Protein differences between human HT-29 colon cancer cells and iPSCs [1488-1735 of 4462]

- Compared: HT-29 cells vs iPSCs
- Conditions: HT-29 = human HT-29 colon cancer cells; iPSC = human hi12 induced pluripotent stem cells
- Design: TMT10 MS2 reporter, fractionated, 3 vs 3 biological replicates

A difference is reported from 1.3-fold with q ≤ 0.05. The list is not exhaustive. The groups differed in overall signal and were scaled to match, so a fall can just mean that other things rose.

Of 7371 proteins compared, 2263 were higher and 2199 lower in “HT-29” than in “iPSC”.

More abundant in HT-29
Synapse-associated protein 1 (SYAP1): 2.4-fold, 3/3 agree; Tropomodulin-3 (TMOD3): 2.4-fold, 3/3 agree; Nuclear autoantigen Sp-100 (SP100): 2.4-fold, 3/3 agree; Abscission/NoCut checkpoint regulator (ZFYVE19): 2.3-fold, 3/3 agree; Serine/arginine-rich splicing factor 8 (SRSF8): 2.3-fold, 3/3 agree; GTPase HRas (HRAS): 2.3-fold, 3/3 agree; Ribosomal protein S6 kinase alpha-5 (RPS6KA5): 2.3-fold, 3/3 agree; Macrophage-capping protein (CAPG): 2.3-fold, 3/3 agree; Phosphatidylserine synthase 1 (PTDSS1): 2.3-fold, 3/3 agree; Keratinocyte differentiation factor 1 (KDF1): 2.3-fold, 3/3 agree; Ras-related protein Rab-11B (RAB11B): 2.3-fold, 3/3 agree; Eukaryotic translation initiation factor 6 (EIF6): 2.3-fold, 3/3 agree; Gamma-glutamylcyclotransferase (GGCT): 2.3-fold, 3/3 agree; TBC1 domain family member 10A (TBC1D10A): 2.3-fold, 3/3 agree.
Prefoldin subunit 3 (VBP1): 2.3-fold, 3/3 agree; Progranulin (GRN): 2.3-fold, 3/3 agree; Ran-specific GTPase-activating protein (RANBP1): 2.3-fold, 3/3 agree; cAMP-dependent protein kinase type II-alpha regulatory subunit (PRKAR2A): 2.3-fold, 3/3 agree; Bone marrow stromal antigen 2 (BST2): 2.3-fold, 3/3 agree; E3 ubiquitin-protein ligase ZNRF2 (ZNRF2): 2.3-fold, 3/3 agree; E3 ubiquitin/ISG15 ligase TRIM25 (TRIM25): 2.3-fold, 3/3 agree; N-acetylneuraminate-9-phosphate synthase (NANS): 2.3-fold, 3/3 agree; Ribonuclease inhibitor (RNH1): 2.3-fold, 3/3 agree; ADP-ribosylation factor-related protein 1 (ARFRP1): 2.3-fold, 3/3 agree; Oxysterol-binding protein-related protein 2 (OSBPL2): 2.3-fold, 3/3 agree; Scavenger receptor class B member 1 (SCARB1): 2.3-fold, 3/3 agree; Signal recognition particle receptor subunit alpha (SRPRA): 2.3-fold, 3/3 agree; DNA polymerase kappa (POLK): 2.3-fold, 3/3 agree.
Ribosomal oxygenase 2 (RIOX2): 2.3-fold, 3/3 agree; RNA-binding protein 47 (RBM47): 2.3-fold, 3/3 agree; Anion exchange protein 2 (SLC4A2): 2.3-fold, 3/3 agree; General transcription factor IIH subunit 1 (GTF2H1): 2.3-fold, 3/3 agree; Pyridine nucleotide-disulfide oxidoreductase domain-containing protein 1 (PYROXD1): 2.3-fold, 3/3 agree; Acyl-coenzyme A diphosphatase NUDT19 (NUDT19): 2.3-fold, 3/3 agree; Alpha-1,6-mannosylglycoprotein 6-beta-N-acetylglucosaminyltransferase A (MGAT5): 2.3-fold, 3/3 agree; Ephrin type-A receptor 2 (EPHA2): 2.3-fold, 3/3 agree; Protein Njmu-R1 (C17orf75): 2.3-fold, 3/3 agree; EH domain-containing protein 2 (EHD2): 2.3-fold, 3/3 agree; Serine/threonine-protein kinase 10 (STK10): 2.3-fold, 3/3 agree; COMM domain-containing protein 9 (COMMD9): 2.3-fold, 3/3 agree; rRNA methyltransferase 1, mitochondrial (MRM1): 2.3-fold, 3/3 agree; Translation machinery-associated protein 7 (TMA7): 2.3-fold, 3/3 agree.
Stromal interaction molecule 1 (STIM1): 2.3-fold, 3/3 agree; Signal transducer and activator of transcription 6 (STAT6): 2.3-fold, 3/3 agree; Pyruvate kinase PKM (PKM): 2.3-fold, 3/3 agree; S phase cyclin A-associated protein in the endoplasmic reticulum (SCAPER): 2.3-fold, 3/3 agree; Integrin alpha-6 (ITGA6): 2.3-fold, 3/3 agree; Tuftelin (TUFT1): 2.3-fold, 3/3 agree; Inactive C-alpha-formylglycine-generating enzyme 2 (SUMF2): 2.3-fold, 3/3 agree; Cysteine and glycine-rich protein 1 (CSRP1): 2.3-fold, 3/3 agree; NF-kappa-B-repressing factor (NKRF): 2.3-fold, 3/3 agree; Neurobeachin-like protein 2 (NBEAL2): 2.3-fold, 3/3 agree; Delta-aminolevulinic acid dehydratase (ALAD): 2.3-fold, 3/3 agree; Cofactor required for Sp1 transcriptional activation subunit 6 (A0A1W2PRB8): 2.3-fold, 3/3 agree; Kelch-like protein 8 (KLHL8): 2.3-fold, 3/3 agree; Calcium-responsive transactivator (SS18L1): 2.3-fold, 3/3 agree.
Phosphatidylinositol 4-phosphate 3-kinase C2 domain-containing subunit beta (PIK3C2B): 2.3-fold, 3/3 agree; Coiled-coil domain-containing protein 186 (CCDC186): 2.3-fold, 3/3 agree; von Willebrand factor A domain-containing protein 8 (VWA8): 2.3-fold, 3/3 agree; Mitochondrial import receptor subunit TOM34 (TOMM34): 2.3-fold, 3/3 agree; Abasic site processing protein HMCES (HMCES): 2.3-fold, 3/3 agree; ATPase WRNIP1 (WRNIP1): 2.3-fold, 3/3 agree; SH2 domain-containing protein 4A (SH2D4A): 2.3-fold, 3/3 agree; Fermitin family homolog 1 (FERMT1): 2.3-fold, 3/3 agree; Heme oxygenase 2 (HMOX2): 2.3-fold, 3/3 agree; Hippocalcin-like protein 1 (HPCAL1/HPCA): 2.3-fold, 3/3 agree; Regulation of nuclear pre-mRNA domain-containing protein 1B (RPRD1B): 2.3-fold, 3/3 agree; Regulator of G-protein signaling 19 (RGS19/RGS17/RGS20): 2.3-fold, 3/3 agree; Synaptogyrin-2 (SYNGR2): 2.3-fold, 3/3 agree; 5'-AMP-activated protein kinase subunit beta-1 (PRKAB1): 2.2-fold, 3/3 agree.
Protein SPT2 homolog (SPTY2D1): 2.2-fold, 3/3 agree; Calpain-1 catalytic subunit (CAPN1): 2.2-fold, 3/3 agree; Iron-sulfur cluster assembly 1 homolog, mitochondrial (ISCA1): 2.2-fold, 3/3 agree; DnaJ homolog subfamily C member 9 (DNAJC9): 2.2-fold, 3/3 agree; Protein PTHB1 (BBS9): 2.2-fold, 3/3 agree; Cyclin-dependent kinase 8 (CDK8/CDK19): 2.2-fold, 3/3 agree; Ubiquitin carboxyl-terminal hydrolase isozyme L3 (UCHL3): 2.2-fold, 3/3 agree; Mitogen-activated protein kinase kinase kinase 2 (MAP3K2): 2.2-fold, 3/3 agree; Endoplasmic reticulum resident protein 44 (ERP44): 2.2-fold, 3/3 agree; Intermembrane lipid transfer protein VPS13B (VPS13B): 2.2-fold, 3/3 agree; Protein lin-37 homolog (LIN37): 2.2-fold, 3/3 agree; Interleukin-13 receptor subunit alpha-1 (IL13RA1): 2.2-fold, 3/3 agree; Decreased expression in renal and prostate cancer protein (DERPC): 2.2-fold, 3/3 agree; Glutamate--cysteine ligase catalytic subunit (GCLC): 2.2-fold, 3/3 agree.
Non-histone chromosomal protein HMG-17 (HMGN2): 2.2-fold, 3/3 agree; Sorbitol dehydrogenase (SORD): 2.2-fold, 3/3 agree; Prefoldin subunit 6 (PFDN6): 2.2-fold, 3/3 agree; DnaJ homolog subfamily C member 5 (DNAJC5): 2.2-fold, 3/3 agree; Bifunctional arginine demethylase and lysyl-hydroxylase JMJD6 (JMJD6): 2.2-fold, 3/3 agree; Phospholipase ABHD3 (ABHD3): 2.2-fold, 3/3 agree; Tensin-1 (TNS1): 2.2-fold, 3/3 agree; Zinc finger protein 773 (ZNF773/ZNF419/ZNF594): 2.2-fold, 3/3 agree; COMM domain-containing protein 2 (COMMD2): 2.2-fold, 3/3 agree; Caspase-2 (CASP2): 2.2-fold, 3/3 agree; Tumor necrosis factor receptor superfamily member 6 (FAS): 2.2-fold, 3/3 agree; Monocarboxylate transporter 4 (SLC16A3): 2.2-fold, 3/3 agree; Phosphatidylinositol 3,4,5-trisphosphate 3-phosphatase and dual-specificity protein phosphatase PTEN (PTEN): 2.2-fold, 3/3 agree; Protein NDRG3 (NDRG3): 2.2-fold, 3/3 agree.
Vacuolar protein-sorting-associated protein 36 (VPS36): 2.2-fold, 3/3 agree; Leucine-rich repeat-containing protein 59 (LRRC59): 2.2-fold, 3/3 agree; D-beta-hydroxybutyrate dehydrogenase, mitochondrial (BDH1): 2.2-fold, 3/3 agree; LIM and SH3 domain protein 1 (LASP1): 2.2-fold, 3/3 agree; GDP-mannose 4,6 dehydratase (GMDS): 2.2-fold, 3/3 agree; Laminin subunit beta-1 (LAMB1): 2.2-fold, 3/3 agree; Secretory carrier-associated membrane protein 3 (SCAMP3): 2.2-fold, 3/3 agree; Succinate dehydrogenase [ubiquinone] flavoprotein subunit, mitochondrial (SDHA): 2.2-fold, 3/3 agree; Sterol carrier protein 2 (SCP2): 2.2-fold, 3/3 agree; Splicing regulator ARVCF (ARVCF): 2.2-fold, 3/3 agree; Extended synaptotagmin-2 (ESYT2): 2.2-fold, 3/3 agree; Leucine-rich alpha-2-glycoprotein (LRG1): 2.2-fold, 3/3 agree; Pleckstrin homology domain-containing family A member 1 (PLEKHA1): 2.2-fold, 3/3 agree; NAD(P) transhydrogenase, mitochondrial (NNT): 2.2-fold, 3/3 agree.
Transmembrane and coiled-coil domain-containing protein 3 (TMCO3): 2.2-fold, 3/3 agree; Soluble calcium-activated nucleotidase 1 (CANT1): 2.2-fold, 3/3 agree; Titin (TTN): 2.2-fold, 3/3 agree; Tetratricopeptide repeat protein 13 (TTC13): 2.2-fold, 3/3 agree; Mannose-6-phosphate isomerase (MPI): 2.2-fold, 3/3 agree; ATP-binding cassette sub-family F member 2 (ABCF2): 2.2-fold, 3/3 agree; Pleckstrin homology domain-containing family A member 7 (PLEKHA7): 2.2-fold, 3/3 agree; Succinate--CoA ligase [ADP/GDP-forming] subunit alpha, mitochondrial (SUCLG1): 2.2-fold, 3/3 agree; Peptidyl-prolyl cis-trans isomerase F, mitochondrial (PPIF): 2.2-fold, 3/3 agree; Homeobox protein Hox-A13 (HOXA13/HOXC13): 2.2-fold, 3/3 agree; Mitochondrial fission 1 protein (FIS1): 2.2-fold, 3/3 agree; TNFAIP3-interacting protein 1 (TNIP1): 2.2-fold, 3/3 agree.

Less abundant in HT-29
TBC1 domain family member 1 (TBC1D1): 2.3-fold, 3/3 agree; Protein O-mannosyl-transferase TMTC3 (TMTC3): 2.3-fold, 3/3 agree; DNA replication ATP-dependent helicase/nuclease DNA2 (DNA2): 2.3-fold, 3/3 agree; Sulfite oxidase, mitochondrial (SUOX): 2.3-fold, 3/3 agree; Rho guanine nucleotide exchange factor 17 (ARHGEF17): 2.3-fold, 2/2 agree; POTE ankyrin domain family member E (POTEE/POTEF/POTEI/…): 2.3-fold, 3/3 agree; Bleomycin hydrolase (BLMH): 2.3-fold, 3/3 agree; Bifunctional 3'-5' exonuclease/ATP-dependent helicase WRN (WRN): 2.3-fold, 3/3 agree; DNA repair protein complementing XP-C cells (XPC): 2.3-fold, 3/3 agree; DNA mismatch repair protein Msh2 (MSH2): 2.3-fold, 3/3 agree; Casein kinase I isoform epsilon (CSNK1E): 2.3-fold, 3/3 agree; Ras-related protein R-Ras2 (RRAS2): 2.3-fold, 3/3 agree; Lymphoid-specific helicase (HELLS): 2.3-fold, 3/3 agree; Ganglioside GM2 activator (GM2A): 2.3-fold, 3/3 agree; Core histone macro-H2A.2 (MACROH2A2): 2.3-fold, 3/3 agree; Microtubule-associated protein 1S (MAP1S): 2.3-fold, 3/3 agree; Cytoskeleton-associated protein 4 (CKAP4): 2.3-fold, 3/3 agree; Peptidyl-prolyl cis-trans isomerase FKBP3 (FKBP3): 2.3-fold, 3/3 agree; tRNA wybutosine-synthesizing protein 3 homolog (TYW3): 2.3-fold, 3/3 agree; Cell cycle and apoptosis regulator protein 2 (CCAR2): 2.3-fold, 3/3 agree; Hyaluronan mediated motility receptor (HMMR): 2.3-fold, 3/3 agree; DDB1- and CUL4-associated factor 15 (DCAF15): 2.3-fold, 3/3 agree; Rabenosyn-5 (RBSN): 2.3-fold, 3/3 agree; NEDD4-binding protein 3 (N4BP3): 2.3-fold, 3/3 agree; Ceramide kinase (CERK): 2.3-fold, 3/3 agree; DNA polymerase iota (POLI): 2.3-fold, 3/3 agree.
Vacuolar protein sorting-associated protein 37C (VPS37C): 2.3-fold, 3/3 agree; PIN2/TERF1-interacting telomerase inhibitor 1 (PINX1): 2.3-fold, 3/3 agree; Sortilin (SORT1): 2.3-fold, 3/3 agree; Tyrosine-protein phosphatase non-receptor type 14 (PTPN14): 2.3-fold, 3/3 agree; Protein HEXIM1 (HEXIM1): 2.3-fold, 3/3 agree; Disco-interacting protein 2 homolog C (DIP2C): 2.3-fold, 3/3 agree; Arylsulfatase B (ARSB): 2.3-fold, 3/3 agree; E3 ubiquitin-protein ligase CBL (CBL): 2.3-fold, 3/3 agree; Zinc finger CCHC domain-containing protein 7 (ZCCHC7): 2.3-fold, 3/3 agree; Coronin-1A (CORO1A): 2.3-fold, 3/3 agree; Coiled-coil domain-containing protein 138 (CCDC138): 2.3-fold, 3/3 agree; [Pyruvate dehydrogenase [acetyl-transferring]]-phosphatase 2, mitochondrial (PDP2): 2.3-fold, 3/3 agree; Reticulocalbin-1 (RCN1): 2.3-fold, 3/3 agree; Switch-associated protein 70 (SWAP70): 2.3-fold, 3/3 agree; Tight junction-associated protein 1 (TJAP1): 2.3-fold, 3/3 agree; BTB/POZ domain-containing protein KCTD15 (KCTD15): 2.3-fold, 3/3 agree; RING1 and YY1-binding protein (RYBP): 2.3-fold, 3/3 agree; Collagen alpha-1(I) chain (COL1A1): 2.3-fold, 3/3 agree; UBX domain-containing protein 2A (UBXN2A): 2.3-fold, 3/3 agree; Stathmin-2 (STMN2): 2.3-fold, 3/3 agree; Xaa-Pro dipeptidase (PEPD): 2.2-fold, 3/3 agree; Transmembrane protein 131-like (TMEM131L): 2.2-fold, 3/3 agree; G patch domain-containing protein 2-like (GPATCH2L): 2.2-fold, 3/3 agree; POU domain, class 2, transcription factor 1 (POU2F1): 2.2-fold, 3/3 agree; Hexokinase-1 (HK1): 2.2-fold, 3/3 agree; MAGUK p55 subfamily member 2 (MPP2): 2.2-fold, 3/3 agree.
Protein timeless homolog (TIMELESS): 2.2-fold, 3/3 agree; E3 ubiquitin-protein ligase TRIM4 (TRIM4): 2.2-fold, 3/3 agree; Importin-13 (IPO13): 2.2-fold, 3/3 agree; Protein Mdm4 (MDM4): 2.2-fold, 3/3 agree; E3 ubiquitin-protein ligase SHPRH (SHPRH): 2.2-fold, 3/3 agree; Chromatin assembly factor 1 subunit A (CHAF1A): 2.2-fold, 3/3 agree; Protein cereblon (CRBN): 2.2-fold, 3/3 agree; Uncharacterized protein KIAA0930 (KIAA0930): 2.2-fold, 3/3 agree; Serine/threonine-protein phosphatase 2A 55 kDa regulatory subunit B alpha isoform (PPP2R2A): 2.2-fold, 3/3 agree; [Pyruvate dehydrogenase [acetyl-transferring]]-phosphatase 1, mitochondrial (PDP1): 2.2-fold, 3/3 agree; RNA 2'-O-methyltransferase FBLL1 (FBLL1): 2.2-fold, 3/3 agree; Alpha-1B-glycoprotein (A1BG): 2.2-fold, 3/3 agree; Mitochondrial import receptor subunit TOM22 homolog (TOMM22): 2.2-fold, 3/3 agree; TLE family member 5 (TLE5): 2.2-fold, 3/3 agree; Ras suppressor protein 1 (RSU1): 2.2-fold, 3/3 agree; Cytochrome b-c1 complex subunit 6, mitochondrial (UQCRH): 2.2-fold, 3/3 agree; Acyl-CoA-binding domain-containing protein 6 (ACBD6): 2.2-fold, 3/3 agree; Junctophilin-1 (JPH1): 2.2-fold, 3/3 agree; Beclin 1-associated autophagy-related key regulator (ATG14): 2.2-fold, 3/3 agree; von Willebrand factor (VWF): 2.2-fold, 3/3 agree; High mobility group nucleosome-binding domain-containing protein 3 (HMGN3): 2.2-fold, 3/3 agree; TBC1 domain family member 17 (TBC1D17): 2.2-fold, 3/3 agree; Trafficking protein particle complex subunit 6B (TRAPPC6B): 2.2-fold, 3/3 agree; Galectin-related protein (LGALSL): 2.2-fold, 3/3 agree; Histone-lysine N-methyltransferase 2B (KMT2B): 2.2-fold, 3/3 agree; Solute carrier family 53 member 1 (XPR1): 2.2-fold, 3/3 agree.
Coronin-2B (CORO2B): 2.2-fold, 3/3 agree; Elongator complex protein 3 (ELP3): 2.2-fold, 3/3 agree; Histone-lysine N-methyltransferase SETD1A (SETD1A): 2.2-fold, 3/3 agree; Inactive tyrosine-protein kinase transmembrane receptor ROR1 (ROR1): 2.2-fold, 3/3 agree; Cytochrome c (CYCS): 2.2-fold, 3/3 agree; GTP-binding protein 1 (GTPBP1): 2.2-fold, 3/3 agree; ER membrane protein complex subunit 3 (EMC3): 2.2-fold, 3/3 agree; Fucose-1-phosphate guanylyltransferase (FPGT/TNNI3K): 2.2-fold, 3/3 agree; Zinc finger protein 100 (ZNF100): 2.2-fold, 3/3 agree; N-acetyl-D-glucosamine kinase (NAGK): 2.2-fold, 3/3 agree; Putative ATP-dependent RNA helicase DHX57 (DHX57): 2.2-fold, 3/3 agree; Lysosomal alpha-mannosidase (MAN2B1): 2.2-fold, 3/3 agree; Hamartin (TSC1): 2.2-fold, 3/3 agree; Transcription intermediary factor 1-beta (TRIM28): 2.2-fold, 3/3 agree; Leucine carboxyl methyltransferase 1 (LCMT1): 2.2-fold, 3/3 agree; Lathosterol oxidase (SC5D): 2.2-fold, 3/3 agree; Mitochondrial assembly of ribosomal large subunit protein 1 (MALSU1): 2.2-fold, 3/3 agree; Cell division cycle protein 20 homolog (CDC20): 2.2-fold, 3/3 agree; Translation machinery-associated protein 16 (TMA16): 2.2-fold, 3/3 agree; TELO2-interacting protein 1 homolog (TTI1): 2.2-fold, 3/3 agree; Receptor-type tyrosine-protein phosphatase S (PTPRS): 2.2-fold, 3/3 agree; Tropomyosin beta chain (TPM2): 2.2-fold, 3/3 agree; Unconventional myosin-Va (MYO5A): 2.2-fold, 3/3 agree; Zinc finger FYVE domain-containing protein 1 (ZFYVE1): 2.2-fold, 3/3 agree; Wee1-like protein kinase (WEE1): 2.2-fold, 3/3 agree; 3-hydroxy-3-methylglutaryl-coenzyme A reductase (HMGCR): 2.2-fold, 3/3 agree.
Rho GTPase-activating protein 17 (ARHGAP17): 2.2-fold, 3/3 agree; Epsin-2 (EPN2): 2.2-fold, 3/3 agree; Histone H3.3 (H3-3A): 2.2-fold, 3/3 agree; Geranylgeranyl transferase type-1 subunit beta (PGGT1B): 2.2-fold, 3/3 agree; Utrophin (UTRN): 2.2-fold, 3/3 agree; WD repeat-containing protein 18 (WDR18): 2.2-fold, 3/3 agree; Receptor-type tyrosine-protein phosphatase gamma (PTPRG): 2.2-fold, 3/3 agree; PHD finger protein 21A (PHF21A): 2.1-fold, 3/3 agree; HLA class I histocompatibility antigen, C alpha chain (HLA-C): 2.1-fold, 3/3 agree; Peroxiredoxin-6 (PRDX6): 2.1-fold, 3/3 agree; 7-methylguanosine phosphate-specific 5'-nucleotidase (NT5C3B): 2.1-fold, 3/3 agree; ELMO domain-containing protein 2 (ELMOD2): 2.1-fold, 3/3 agree; Coiled-coil domain-containing protein 71L (CCDC71L): 2.1-fold, 3/3 agree; Type II inositol 1,4,5-trisphosphate 5-phosphatase (INPP5B): 2.1-fold, 3/3 agree; RNA-binding protein MEX3A (MEX3A): 2.1-fold, 3/3 agree; NAD-dependent protein deacetylase sirtuin-3, mitochondrial (SIRT3): 2.1-fold, 3/3 agree; Serine-protein kinase ATM (ATM): 2.1-fold, 3/3 agree; FHF complex subunit HOOK interacting protein 2A (FHIP2A): 2.1-fold, 3/3 agree; Protein argonaute-1 (AGO1): 2.1-fold, 3/3 agree; Glucosamine-6-phosphate deaminase 2 (GNPDA2): 2.1-fold, 3/3 agree.